FAF1, Protein FAF1, Saccharomyces cerevisiae [P40546]

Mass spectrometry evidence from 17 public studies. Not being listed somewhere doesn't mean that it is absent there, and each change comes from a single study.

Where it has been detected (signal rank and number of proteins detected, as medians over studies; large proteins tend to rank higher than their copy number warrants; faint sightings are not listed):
cultured cells	#1800 of 3600 (8 studies, middle half 1100 to 2600)

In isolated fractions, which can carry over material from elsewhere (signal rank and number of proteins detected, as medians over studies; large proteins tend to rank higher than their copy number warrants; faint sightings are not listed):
cultured cells, chromatin	#380 of 4000 (1 study)
cultured cells, 78,000 g pellet	#810 of 2800 (1 study)

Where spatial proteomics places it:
nucleus	yeast cells

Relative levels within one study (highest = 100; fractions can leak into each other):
fractions of cultured cells: 78,000 g pellet 100, 24,000 g pellet 49, 12,000 g pellet 27, cytosol 22, down to 1,000 g pellet 17

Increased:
2 h recovery vs YPE growth, wild type — Saccharomyces cerevisiae cells — 2.1x (n=3)

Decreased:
tunicamycin (2 h) vs untreated — wild-type Saccharomyces cerevisiae cells grown in SCD medium — 1.5x (n=4)
Zeocin vs untreated, in wild-type cells — chromatin fraction of alpha-factor G1-arrested Saccharomyces cerevisiae cells — 1.9x (n=3)
2 h glycerol at 37°C vs glucose, wild type — Saccharomyces cerevisiae BY4741 cells — 1.5x (n=4)
desiccated and rehydrated soluble fraction vs total lysate — clarified lysate of Saccharomyces cerevisiae BY4742 cells from log-phase culture — 2.1x (n=3)
8 mM DTT (2 h) vs untreated — whole-cell homogenate of Saccharomyces cerevisiae (strain SSY122) cells grown in SCD medium — quantified only in untreated (n=3)
2 ug/ml tunicamycin (3 h) vs untreated — whole-cell homogenate of Saccharomyces cerevisiae (strain SSY122) cells grown in SCD medium — quantified only in untreated (n=3)
oleate vs glucose as carbon source — whole cells of Saccharomyces cerevisiae strain BY4741 — quantified only in glucose (n=4)

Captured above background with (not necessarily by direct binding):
GFP-Sgt1 pull-down vs GFP alone, at 30 °C — anti-GFP pull-downs from Saccharomyces cerevisiae cells expressing GFP or GFP-Sgt1 — 2.4x (n=4)
eGFP-Atg8 pull-down (wild-type Ede1) vs untagged control — anti-GFP pull-downs from rapamycin-treated Saccharomyces cerevisiae cells — 24x (n=4)
eGFP-Atg8 pull-down (Ede1 AIM mutant) vs untagged control — anti-GFP pull-downs from rapamycin-treated Saccharomyces cerevisiae cells — 31x (n=4)
Pwp2-GFP pull-down vs GFP alone, both with empty vector — GFP-Trap pull-downs from baker's yeast cells — quantified only in Pwp2 ev (n=4)
Pwp2-GFP pull-down vs GFP alone, both with b2-DHFR clogger induced — GFP-Trap pull-downs from baker's yeast cells — quantified only in Pwp2 clogger (n=4)
Utp18-GFP pull-down vs GFP alone, both with empty vector — GFP-Trap pull-downs from baker's yeast cells — quantified only in Utp18 ev (n=4)
Utp18-GFP pull-down vs GFP alone, both with b2-DHFR clogger induced — GFP-Trap pull-downs from baker's yeast cells — quantified only in Utp18 clogger (n=4)

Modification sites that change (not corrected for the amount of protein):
S47 and/or S48 and/or S55 phosphorylation (P40546): nitrogen starvation vs exponential growth, wild type — Saccharomyces cerevisiae wild-type cells grown in synthetic dextrose complete medium — 1.5x higher (n=6)
S55 phosphorylation (P40546): rapamycin for 1 h vs untreated, in npr1 deletion cells — Saccharomyces cerevisiae cells grown in synthetic dextrose complete medium — 6.1x lower (n=3)